# At4g20930 Probable 3-hydroxyisobutyrate dehydrogenase, mitochondrial in Arabidopsis thaliana

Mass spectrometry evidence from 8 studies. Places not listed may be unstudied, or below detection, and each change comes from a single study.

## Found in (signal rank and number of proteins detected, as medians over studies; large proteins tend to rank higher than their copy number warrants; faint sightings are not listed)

- cell suspension culture  #3100 of 4800 (1 study)
- seedling  #3800 of 6100 (3 studies, 3300 to 4100)
- seed  #4600 of 7800 (1 study)
- whole plant  #5700 of 10000 (1 study)

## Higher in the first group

- carbon starvation vs control with carbon, in atg7 knockout, in Arabidopsis thaliana plants: 3.8-fold (n=4)
- carbon starvation vs control with carbon, in atg8 nine-gene mutant, in Arabidopsis thaliana plants: 2.2-fold (n=4)

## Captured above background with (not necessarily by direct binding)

- MTF BirA mitochondrial pull-down vs wild-type control pull-down, in streptavidin pull-downs of mitochondria from Arabidopsis thaliana root cell cultures: 3.2-fold (n=3)
- mRACE pull-down of MTF-labelled mitochondria vs wild-type negative control, root cultures, in mRACE affinity purifications from Arabidopsis thaliana root cultures: 3.6-fold (n=3)